== Large ribosomal subunit protein bL35 (rpmI), Staphylococcus aureus ==

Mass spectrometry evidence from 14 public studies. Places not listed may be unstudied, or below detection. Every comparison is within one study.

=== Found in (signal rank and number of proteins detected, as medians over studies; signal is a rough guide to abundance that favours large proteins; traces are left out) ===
- cultured cells — #450 of 1500 (11 studies, middle half 200 to 660)

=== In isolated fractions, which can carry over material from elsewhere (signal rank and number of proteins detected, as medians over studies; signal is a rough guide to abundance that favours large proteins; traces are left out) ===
- cultured cells, cytoplasm — #96 of 730 (1 study)

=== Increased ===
- S. aureus Newman cultured in TSB; crizotinib (0.5x MIC, 1 h) vs untreated: 6.1× (n=3)
- ciprofloxacin-resistant Staphylococcus aureus (strain NCTC 8325 background); A549 cell infection environment vs TSB medium: 1.6× (n=3)

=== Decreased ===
- Staphylococcus aureus USA300 Lac (JE2) cells; 6 µM L15 (5 h) vs DMSO: 2.2× (n=4)
- Staphylococcus aureus USA300 JE2 cultures in BHI broth; cefazolin (16 µg/mL) vs untreated: 1.9× (n=3)
- Staphylococcus aureus JE2 (MRSA) cultures grown on agar; growth in milk vs growth on bovine serum: 4.2× (n=5)

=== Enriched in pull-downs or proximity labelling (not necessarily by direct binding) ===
- activity-based probe pull-downs from Staphylococcus aureus cells; ABP1 probe (2 uM) vs DMSO: 2.4× (n=3)